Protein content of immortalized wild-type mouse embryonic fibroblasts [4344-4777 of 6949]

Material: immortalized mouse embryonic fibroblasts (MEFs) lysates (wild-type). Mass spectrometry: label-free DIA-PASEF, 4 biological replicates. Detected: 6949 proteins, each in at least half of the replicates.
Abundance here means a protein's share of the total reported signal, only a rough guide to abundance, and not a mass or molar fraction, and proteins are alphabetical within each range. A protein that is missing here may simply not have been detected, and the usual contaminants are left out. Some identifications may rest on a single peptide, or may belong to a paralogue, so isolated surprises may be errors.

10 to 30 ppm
L-aminoadipate-semialdehyde dehydrogenase-phosphopantetheinyl transferase (Aasdhppt); ATP-binding cassette sub-family C member 2 (Abcc2); ATP-binding cassette sub-family D member 1 (Abcd1); Putative protein-lysine deacylase ABHD14B (Abhd14b); Alpha/beta hydrolase domain-containing protein 17B (Abhd17b); Abl interactor 2 (Abi2); Acylphosphatase-2 (Acyp2); Probable inactive tRNA-specific adenosine deaminase-like protein 3 (Adat3); Aftiphilin (Aftph); Aldo-keto reductase family 1 member C13 (Akr1c13); RAC-beta serine/threonine-protein kinase (Akt2); Chitobiosyldiphosphodolichol beta-mannosyltransferase (Alg1); Ankyrin repeat and LEM domain-containing protein 2 (Ankle2); tRNA endonuclease ANKZF1 (Ankzf1).
Adenine nucleotide translocase lysine N-methyltransferase (Antkmt); Anthrax toxin receptor 2 (Antxr2); AP-5 complex subunit zeta-1 (Ap5z1); Arfaptin-2 (Arfip2); Rho GTPase-activating protein 28 (Arhgap28); Rho guanine nucleotide exchange factor 18 (Arhgef18); Armadillo repeat-containing X-linked protein 3 (Armcx3); Beta-arrestin-1 (Arrb1); Ankyrin repeat and SOCS box protein 3 (Asb3); Cyclic AMP-dependent transcription factor ATF-6 beta (Atf6b); Autophagy protein 5 (Atg5); Phospholipid-transporting ATPase 11C (Atp11c); Attractin (Atrn); Beta-1,4-galactosyltransferase 1 (B4galt1).
Beta-1,4-glucuronyltransferase 1 (B4GAT1); Bcl2-associated agonist of cell death (Bad); B-cell CLL/lymphoma 7 protein family member C (Bcl7c); B-cell CLL/lymphoma 9 protein (Bcl9); Protein bicaudal C homolog 1 (Bicc1); Polycomb complex protein BMI-1 (Bmi1); Biorientation of chromosomes in cell division protein 1-like 1 (Bod1l); Bcl-2-related ovarian killer protein (Bok); Bisphosphoglycerate mutase (Bpgm); Bromodomain-containing protein 2 (Brd2); Bromodomain-containing protein 3 (Brd3); Complement C1q tumor necrosis factor-related protein 1 (C1qtnf1); Complement C3 (C3); Voltage-dependent P/Q-type calcium channel subunit alpha-1A (Cacna1a).
Calcium/calmodulin-dependent protein kinase type 1 (Camk1); Soluble calcium-activated nucleotidase 1 (Cant1); Protein CASC3 (Casc3); Caveolae-associated protein 4 (Cavin4); Chromobox protein homolog 6 (Cbx6); Coiled-coil and C2 domain-containing protein 1B (Cc2d1b); Coiled-coil domain-containing protein 12 (Ccdc12); Coiled-coil domain-containing protein 134 (Ccdc134); Girdin (Ccdc88a); Coiled-coil domain-containing protein 91 (Ccdc91); Cerebral cavernous malformations protein 2 homolog (Ccm2); G1/S-specific cyclin-D1 (Ccnd1); CD276 antigen (Cd276); Cell division cycle protein 27 homolog (Cdc27).
Hsp90 co-chaperone Cdc37-like 1 (CDC37L1); Cell division cycle-associated protein 3 (Cdca3); CDK5 regulatory subunit-associated protein 2 (Cdk5rap2); Cadherin EGF LAG seven-pass G-type receptor 3 (Celsr3); Cell surface hyaluronidase (Cemip2); Centrosomal protein 43 (Cep43); Centrin-2 (Cetn2); MICOS complex subunit Mic25 (Chchd6); Chitinase domain-containing protein 1 (Chid1); CDGSH iron-sulfur domain-containing protein 3, mitochondrial (Cisd3); H(+)/Cl(-) exchange transporter 5 (Clcn5); Chloride channel protein ClC-Ka (Clcnka); Metal transporter CNNM4 (Cnnm4); CCR4-NOT transcription complex subunit 10 (Cnot10).
Protein cordon-bleu (Cobl); Collagen alpha-1(XVI) chain (Col16a1); Collagen alpha-1(VI) chain (Col6a1); Ubiquinone biosynthesis protein COQ9, mitochondrial (Coq9); Cytochrome c oxidase assembly protein COX16 homolog, mitochondrial (Cox16); Cytochrome c oxidase subunit 7A2-like, mitochondrial (Cox7a2l); Casein kinase I isoform gamma-1 (CSNK1G1); Transcriptional repressor CTCF (Ctcf); CBP80/20-dependent translation initiation factor (Ctif); Protein CTLA-2-alpha (Ctla2a); CUE domain-containing protein 2 (Cuedc2); Spliceosome-associated protein CWC27 homolog (Cwc27); Cytochrome b-245 chaperone 1 (Cybc1); CXXC motif containing zinc binding protein (Czib).
Uncharacterized protein C6orf47 homolog (D17h6s53e); Disabled homolog 2-interacting protein (Dab2ip); Death domain-associated protein 6 (Daxx); DAZ-associated protein 2 (DAZAP2); Dysbindin domain-containing protein 2 (Dbndd2); Dynactin subunit 6 (Dctn6); L-xylulose reductase (Dcxr); Epithelial discoidin domain-containing receptor 1 (Ddr1); ATP-dependent RNA helicase DDX24 (Ddx24); Probable ATP-dependent RNA helicase DDX27 (Ddx27); Probable ATP-dependent RNA helicase DDX28 (Ddx28); ATP-dependent DNA helicase DDX31 (Ddx31); Peroxisomal 2,4-dienoyl-CoA reductase [(3E)-enoyl-CoA-producing] (Decr2); Diacylglycerol O-acyltransferase 1 (Dgat1).
Microprocessor complex subunit DGCR8 (Dgcr8); ATP-dependent RNA helicase DHX30 (Dhx30); Disks large homolog 3 (Dlg3); DnaJ homolog subfamily C member 11 (Dnajc11); DnaJ homolog subfamily C member 5 (Dnajc5); D-aminoacyl-tRNA deacylase 1 (DTD1); Dysbindin (Dtnbp1); Protein ecdysoneless homolog (Ecd); EH domain-binding protein 1 (Ehbp1); Elongin-A (Eloa); Very long chain fatty acid elongase 5 (Elovl5); Gamma-enolase (Eno2); Ectopic P granules protein 5 homolog (Epg5); Erythroferrone (Erfe).
ERI1 exoribonuclease 3 (ERI3); Exostosin-2 (Ext2); Glycosaminoglycan xylosylkinase (Fam20b); Protein FAM32A (Fam32a); Leucine repeat adapter protein 25 (Fam89b); F-box only protein 25 (FBXO25); F-box only protein 7 (Fbxo7); Flotillin-2 (Flot2); Focadhesin (Focad); Forkhead box protein K2 (Foxk2); FAD-dependent oxidoreductase domain-containing protein 1 (Foxred1); tRNA (cytidine(32)/guanosine(34)-2'-O)-methyltransferase (Ftsj1); Furin (Furin); Glucose-6-phosphatase 3 (G6pc3).
GA-binding protein subunit beta-2 (Gabpb2); UDP-glucose 4-epimerase (Gale); N-acetylgalactosamine-6-sulfatase (Galns); Guanidinoacetate N-methyltransferase (Gamt); Non-lysosomal glucosylceramidase (Gba2); Guanylate-binding protein 2 (Gbp2); GRIP and coiled-coil domain-containing protein 2 (Gcc2); Guanine deaminase (Gda); GRB10-interacting GYF protein 1 (Gigyf1); Guanine nucleotide-binding protein G(I)/G(S)/G(O) subunit gamma-2 (GNG2); Golgin subfamily A member 4 (Golga4); Golgi reassembly-stacking protein 1 (Gorasp1); G patch domain-containing protein 8 (Gpatch8); GPN-loop GTPase 2 (GPN2).
Retinoic acid-induced protein 3 (Gprc5a); Glutathione peroxidase 7 (Gpx7); G protein-coupled receptor kinase 6 (Grk6); Glutathione S-transferase theta-1 (Gstt1); Glutathione S-transferase theta-3 (Gstt3); G2 and S phase-expressed protein 1 (Gtse1); Guanylate kinase (Guk1); Histone H1.8 (H1.8); H-2 class I histocompatibility antigen, K-B alpha chain (H2-K1); Very-long-chain (3R)-3-hydroxyacyl-CoA dehydratase 2 (HACD2); Haloacid dehalogenase-like hydrolase domain-containing protein 2 (Hdhd2); Haloacid dehalogenase-like hydrolase domain-containing 5 (Hdhd5); E3 ubiquitin-protein ligase HECTD3 (Hectd3); 3'-5' exoribonuclease HELZ2 (Helz2).
HIRA-interacting protein 3 (Hirip3); (3R)-3-hydroxyacyl-CoA dehydrogenase (Hsd17b8); Heat shock 70 kDa protein 12B (Hspa12b); Hyccin (Hycc1); Interferon-induced helicase C domain-containing protein 1 (Ifih1); Intraflagellar transport protein 70A1 (Ift70a1); Interleukin-6 receptor subunit beta (Il6st); Inositol polyphosphate-5-phosphatase A (Inpp5a); Integrator complex subunit 13 (IntS13); Integrator complex subunit 3 (Ints3); Probable E3 ubiquitin-protein ligase IRF2BPL (Irf2bpl); Interferon regulatory factor 3 (Irf3); Integrin beta-3 (Itgb3); Protein ITPRID2 (Itprid2).
Bifunctional arginine demethylase and lysyl-hydroxylase JMJD6 (Jmjd6); Katanin p80 WD40 repeat-containing subunit B1 (Katnb1); ER lumen protein-retaining receptor 1 (KDELR1); 3-ketodihydrosphingosine reductase (Kdsr); KH homology domain-containing protein 4 (Khdc4); Kinesin-like protein KIF1C (Kif1c); Kinesin-like protein KIF3B (Kif3b); Kelch-like protein 9 (Klhl9); Small kinetochore-associated protein (Knstrn); Protein KTI12 homolog (Kti12); Serine beta-lactamase-like protein LACTB, mitochondrial (Lactb); Xylosyl- and glucuronyltransferase LARGE1 (Large1); RNA polymerase-associated protein LEO1 (Leo1); LETM1 domain-containing protein 1 (Letmd1).
LIM domain kinase 2 (Limk2); LIX1-like protein (Lix1l); Lipase maturation factor 1 (Lmf1); Leucine-rich repeat-containing protein 41 (Lrrc41); U6 snRNA-associated Sm-like protein LSm1 (Lsm1); Lymphocyte antigen 96 (Ly96); Membrane-associated guanylate kinase, WW and PDZ domain-containing protein 1 (Magi1); Membrane-associated guanylate kinase, WW and PDZ domain-containing protein 3 (Magi3); Mitogen-activated protein kinase 11 (Mapk11); Methyl-CpG-binding domain protein 2 (Mbd2); Methylcrotonoyl-CoA carboxylase beta chain, mitochondrial (Mccc2); Mediator of RNA polymerase II transcription subunit 18 (MED18); Mediator of RNA polymerase II transcription subunit 22 (MED22); Myocyte-specific enhancer factor 2A (Mef2a).
Homeobox protein Meis1 (Meis1); Protein N-lysine methyltransferase METTL21A (Mettl21A); Protein-L-histidine N-pros-methyltransferase (Mettl9); Mitofusin-2 (Mfn2); E3 ubiquitin-protein ligase MGRN1 (Mgrn1); E3 ubiquitin-protein ligase MIB1 (Mib1); [F-actin]-monooxygenase MICAL2 (Mical2); MIF4G domain-containing protein (Mif4gd); Mitochondrial intermediate peptidase (Mipep); Protein MIS12 homolog (Mis12); Target of rapamycin complex subunit LST8 (Mlst8); MORC family CW-type zinc finger protein 3 (Morc3); Mortality factor 4-like protein 1 (Morf4l1); Large ribosomal subunit protein uL10m (Mrpl10).
Large ribosomal subunit protein uL30m (Mrpl30); Large ribosomal subunit protein bL33m (Mrpl33); Large ribosomal subunit protein mL42 (Mrpl42); Myb/SANT-like DNA-binding domain-containing protein 2 (Msantd2); Transcription termination factor 3, mitochondrial (Mterf3); Mitochondrial fission regulator 1-like (Mtfr1l); Translation initiation factor IF-2, mitochondrial (Mtif2); Phosphatidylinositol-3,5-bisphosphate 3-phosphatase MTMR3 (Mtmr3); Myotubularin-related protein 9 (Mtmr9); Poly(A) RNA polymerase, mitochondrial (Mtpap); Murinoglobulin-2 (Mug2); Unconventional myosin-Ib (Myo1b); Mitotic-spindle organizing protein 2 (Mzt2); N-alpha-acetyltransferase 11 (Naa11).
Neurochondrin (Ncdn); NADH dehydrogenase [ubiquinone] 1 alpha subcomplex assembly factor 3 (Ndufaf3); Nuclear factor of activated T-cells 5 (Nfat5); NFATC2-interacting protein (Nfatc2ip); Nuclear factor of activated T-cells, cytoplasmic 4 (Nfatc4); Nuclear factor 1 B-type (Nfib); 60S ribosome subunit biogenesis protein NIP7 homolog (Nip7); Nucleolar protein 12 (Nol12); Nucleolar protein 9 (Nop9); Nuclear receptor 2C2-associated protein (Nr2c2ap); COUP transcription factor 2 (Nr2f2); Cancer-related nucleoside-triphosphatase homolog (Ntpcr); Nuclear valosin-containing protein-like (Nvl); ADP-ribose glycohydrolase OARD1 (Oard1).
Protein odr-4 homolog (Odr4); Oxysterol-binding protein-related protein 1 (Osbpl1a); P2X purinoceptor 4 (P2rx4); 4'-phosphopantetheine phosphatase (Pank4); Peroxisomal N(1)-acetyl-spermine/spermidine oxidase (Paox); POZ (BTB) and AT hook-containing zinc finger 1 (Patz1); Pterin-4-alpha-carbinolamine dehydratase 2 (Pcbd2); Poly(rC)-binding protein 3 (Pcbp3); Protein-L-isoaspartate O-methyltransferase domain-containing protein 2 (Pcmtd2); Ethanolamine-phosphate cytidylyltransferase (Pcyt2); Programmed cell death protein 2-like (Pdcd2l); 3-phosphoinositide-dependent protein kinase 1 (Pdpk1); Plasmanylethanolamine desaturase 1 (Peds1); Protein PET117 homolog, mitochondrial (Pet117).
Peroxisomal membrane protein 11B (Pex11b); Profilin-2 (PFN2); Phagosome assembly factor 1 (Phaf1); Phosphorylase b kinase regulatory subunit beta (Phkb); Phytanoyl-CoA hydroxylase-interacting protein (PHYHIP); E3 SUMO-protein ligase PIAS2 (Pias2); E3 SUMO-protein ligase PIAS4 (Pias4); Phosphatidylinositol 4,5-bisphosphate 3-kinase catalytic subunit beta isoform (Pik3cb); Phosphatidylinositol 3-kinase regulatory subunit alpha (Pik3r1); cAMP-dependent protein kinase inhibitor gamma (Pkig); Plakophilin-2 (Pkp2); 1-phosphatidylinositol 4,5-bisphosphate phosphodiesterase gamma-2 (Plcg2); 1-phosphatidylinositol 4,5-bisphosphate phosphodiesterase zeta-1 (Plcz1); Phospholipid phosphatase 1 (Plpp1).
Polyamine-modulated factor 1 (Pmf1); DNA-directed RNA polymerase I subunit RPA49 (Polr1e); DNA-directed RNA polymerase I subunit RPA34 (Polr1g); DNA-directed RNA polymerases I, II, and III subunit RPABC5 (Polr2l); Nuclear envelope pore membrane protein POM 121 (Pom121); Protoporphyrinogen oxidase (Ppox); RelA-associated inhibitor (Ppp1r13l); Prolyl endopeptidase-like (Prepl); 5'-AMP-activated protein kinase subunit gamma-2 (Prkag2); U4/U6 small nuclear ribonucleoprotein Prp4 (Prpf4); Proline/serine-rich coiled-coil protein 1 (Psrc1); Pentatricopeptide repeat-containing protein 1, mitochondrial (Ptcd1); Protein-tyrosine kinase 2-beta (Ptk2b); Tyrosine-protein phosphatase non-receptor type 6 (Ptpn6).
6-pyruvoyl tetrahydrobiopterin synthase (Pts); tRNA pseudouridine synthase Pus10 (Pus10); Queuine tRNA-ribosyltransferase catalytic subunit 1 (Qtrt1); Ras-related protein Rab-33B (Rab33b); Ras-related protein Rab-3A (RAB3A); Rab9 effector protein with kelch motifs (Rabepk); Rab-like protein 3 (Rabl3); E3 ubiquitin-protein ligase RAD18 (Rad18); Ral GTPase-activating protein subunit beta (Ralgapb); Rap1 GTPase-activating protein 1 (Rap1gap); Retinoic acid receptor gamma (Rarg); Ras GTPase-activating protein 4 (Rasa4); Ras-like protein family member 11B (RASL11B); RNA-binding protein 5 (Rbm5).
Retinol dehydrogenase 12 (Rdh12); Rhomboid domain-containing protein 2 (Rhbdd2); Rho-related GTP-binding protein RhoC (RHOC); RAD50-interacting protein 1 (Rint1); GTP-binding protein Rit1 (Rit1); Regulator of microtubule dynamics protein 3 (Rmdn3); E3 ubiquitin-protein ligase RMND5A (Rmnd5a); RING finger protein 214 (Rnf214); mRNA-capping enzyme (Rngtt); RNA polymerase II-associated protein 1 (Rpap1); Ribonuclease P protein subunit p21 (Rpp21); Ribonuclease P protein subunit p25-like protein (Rpp25l); Ribonuclease P protein subunit p30 (Rpp30); Lysine-specific demethylase 9 (Rsbn1).
Protein SAAL1 (Saal1); Secretory carrier-associated membrane protein 1 (Scamp1); Sec1 family domain-containing protein 2 (Scfd2); Protein SCO1 homolog, mitochondrial (Sco1); Short coiled-coil protein (Scoc); Stromal cell-derived factor 2 (Sdf2); Stromal cell-derived factor 2-like protein 1 (Sdf2l1); 45 kDa calcium-binding protein (Sdf4); Succinate dehydrogenase assembly factor 2, mitochondrial (Sdhaf2); Sentrin-specific protease 6 (Senp6); Serine hydrolase-like protein (Serhl); Sestrin-2 (Sesn2); Splicing factor, suppressor of white-apricot homolog (Sfswap); SH3 domain-containing protein 19 (Sh3d19).
Leucine-rich repeat protein SHOC-2 (Shoc2); Solute carrier family 12 member 9 (Slc12a9); Neutral amino acid transporter B(0) (Slc1a5); Solute carrier family 35 member F6 (Slc35f6); Sodium-coupled neutral amino acid symporter 1 (Slc38a1); Sodium-coupled neutral amino acid symporter 2 (Slc38a2); Choline transporter-like protein 1 (Slc44a1); Mothers against decapentaplegic homolog 5 (Smad5); Stromal membrane-associated protein 1 (Smap1); SWI/SNF-related matrix-associated actin-dependent regulator of chromatin subfamily A containing DEAD/H box 1 (Smarcad1); N-lysine methyltransferase SMYD2 (Smyd2); Protein-lysine N-trimethyltransferase SMYD5 (Smyd5); Synaptosomal-associated protein 23 (Snap23); Alpha-synuclein (Snca).
U5 small nuclear ribonucleoprotein 40 kDa protein (SNRNP40); Sorting nexin-15 (Snx15); Protein SON (Son); Cytospin-A (Specc1l); Mitochondrial inner membrane m-AAA protease component paraplegin (Spg7); Spindlin-1 (Spin1); SPRY domain-containing protein 7 (Spryd7); Splicing regulatory glutamine/lysine-rich protein 1 (Srek1); Sulfiredoxin-1 (Srxn1); Translocon-associated protein subunit beta (Ssr2); STAM-binding protein (Stambp); AMSH-like protease (Stambpl1); StAR-related lipid transfer protein 13 (Stard13); StAR-related lipid transfer protein 7, mitochondrial (Stard7).
Signal transducer and activator of transcription 2 (Stat2); Starch-binding domain-containing protein 1 (Stbd1); STING ER exit protein (Steep1); Syntaxin-2 (Stx2); Formylglycine-generating enzyme (Sumf1); Small ubiquitin-related modifier 3 (SUMO3); ATP-dependent RNA helicase SUPV3L1, mitochondrial (Supv3l1); Surfeit locus protein 1 (Surf1); Synaptojanin-2-binding protein (Synj2bp); Translational activator of cytochrome c oxidase 1 (Taco1); TRAF family member-associated NF-kappa-B activator (Tank); Transmembrane anterior posterior transformation protein 1 (Tapt1); Tax1-binding protein 1 homolog (Tax1bp1); F-box-like/WD repeat-containing protein TBL1XR1 (Tbl1xr1).
THAP domain-containing protein 11 (THAP11); Mitochondrial import inner membrane translocase subunit Tim29 (Timm29); Thymidine kinase, cytosolic (Tk1); TLE family member 5 (Tle5); Toll-like receptor 2 (Tlr2); Transmembrane emp24 domain-containing protein 3 (Tmed3); Protein kish-B (TMEM167B); Transmembrane protein 192 (Tmem192); Transmembrane protein 205 (Tmem205); Transmembrane protein 222 (Tmem222); Transmembrane protein 254 (Tmem254); Dolichyl-diphosphooligosaccharide--protein glycosyltransferase subunit TMEM258 (Tmem258); Cell cycle control protein 50A (Tmem30a); Transmembrane protein 41B (Tmem41b).
Proton-transporting V-type ATPase complex assembly regulator TMEM9 (Tmem9); Tumor necrosis factor alpha-induced protein 2 (Tnfaip2); Tumor necrosis factor alpha-induced protein 8 (Tnfaip8); Tumor necrosis factor receptor superfamily member 1B (Tnfrsf1b); Toll-interacting protein (Tollip); TOX high mobility group box family member 4 (Tox4); Thiopurine S-methyltransferase (Tpmt); Translocating chain-associated membrane protein 2 (Tram2); Trafficking protein particle complex subunit 2 (TRAPPC2); Three-prime repair exonuclease 1 (Trex1); E3 ubiquitin-protein ligase TRIM32 (Trim32); tRNA selenocysteine 1-associated protein 1 (TRNAU1AP); tRNA-splicing endonuclease subunit Sen34 (Tsen34); Tsukushi (Tsku).
Thiosulfate sulfurtransferase (Tst); Transcription termination factor 2 (Ttf2); Alpha-tocopherol transfer protein-like (Ttpal); Gamma-tubulin complex component 4 (Tubgcp4); Speckle targeted PIP5K1A-regulated poly(A) polymerase (Tut1); Thioredoxin-like protein 4A (Txnl4a); S-adenosyl-L-methionine-dependent tRNA 4-demethylwyosine synthase TYW1 (Tyw1); Ubiquitin-ribosomal protein eL40 fusion protein (Uba52); Ubiquitin-associated domain-containing protein 1 (Ubac1); E3 ubiquitin-protein ligase UBR3 (Ubr3); Putative E3 ubiquitin-protein ligase UBR7 (Ubr7); Ubiquitin domain-containing protein 2 (Ubtd2); UBX domain-containing protein 6 (Ubxn6); Uridine-cytidine kinase-like 1 (Uckl1).
E3 ubiquitin-protein ligase UHRF1 (Uhrf1); RING finger protein unkempt homolog (Unk); Regulator of nonsense transcripts 2 (Upf2); Ubiquinol-cytochrome-c reductase complex assembly factor 3 (Uqcc3); Up-regulator of cell proliferation (Urgcp); U3 small nucleolar RNA-associated protein 25 homolog (Utp25); Vang-like protein 1 (Vangl1); Vitamin K epoxide reductase complex subunit 1 (VKORC1); Vacuolar protein sorting-associated protein 33B (Vps33b); V-set and immunoglobulin domain-containing protein 10 (Vsig10); WD repeat-containing protein 13 (Wdr13); WD repeat-containing protein 37 (Wdr37); WD repeat-containing protein 55 (Wdr55); WD repeat-containing protein 7 (Wdr7).
PAT complex subunit Asterix (Wdr83os); WAS/WASL-interacting protein family member 1 (Wipf1); NEDD4-like E3 ubiquitin-protein ligase WWP2 (Wwp2); Pre-mRNA-splicing factor SYF1 (Xab2); E3 ubiquitin-protein ligase XIAP (Xiap); Zinc finger CCCH domain-containing protein 18 (Zc3h18); Zinc finger CCCH domain-containing protein 4 (Zc3h4); Zinc finger CCHC domain-containing protein 8 (Zcchc8); Palmitoyltransferase ZDHHC20 (Zdhhc20); Zinc finger FYVE domain-containing protein 21 (Zfyve21); Zinc finger protein 638 (Znf638); Zinc finger protein 703 (Znf703); NFX1-type zinc finger-containing protein 1 (Znfx1); Protein zyg-11 homolog B (Zyg11b).